# At1g35190, Fe2OG dioxygenase domain-containing protein in Arabidopsis thaliana

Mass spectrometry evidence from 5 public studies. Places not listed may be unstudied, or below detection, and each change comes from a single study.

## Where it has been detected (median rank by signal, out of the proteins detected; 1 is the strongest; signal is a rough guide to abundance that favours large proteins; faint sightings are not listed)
seed: no. 1300 of 7800 (1 study)
dry seed: no. 1300 of 2800 (1 study)

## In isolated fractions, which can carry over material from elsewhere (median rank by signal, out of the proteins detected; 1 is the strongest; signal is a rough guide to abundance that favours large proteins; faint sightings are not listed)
seed, polysomes: no. 850 of 6400 (1 study)
seed, monosomes: no. 1300 of 6300 (1 study)

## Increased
seeds of Arabidopsis thaliana accession Cvi-0 vs seeds of Arabidopsis thaliana accession Col-0 | Cvi-0 vs Col-0, imbibed seeds, monosomal fraction | 3.2× (n=3)
seeds of Arabidopsis thaliana accession Cvi-0 vs seeds of Arabidopsis thaliana accession Col-0 | Cvi-0 vs Col-0, imbibed seeds, polysomal fraction | 2.1× (n=3)
seedlings of Arabidopsis thaliana Col-0 | 150 mM NaCl for 2 days vs untreated, in Col-0 | 2.2× (n=3)
Arabidopsis thaliana Col-0 plants | carbon starvation vs control with carbon | 1.9× (n=4)
Arabidopsis thaliana Col-0 plants | nitrogen starvation vs control with nitrogen | 3.9× (n=4)
Arabidopsis thaliana plants | nitrogen starvation vs control with nitrogen, in atg5 knockout | 3.5× (n=4)
Arabidopsis thaliana plants | nitrogen starvation vs control with nitrogen, in atg7 knockout | 4.6× (n=4); this study has 2 more such comparisons

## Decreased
seeds of Arabidopsis thaliana accession Col-0 | imbibed (48 h) vs after-ripened seeds, monosomal fraction | 6.2× (n=3)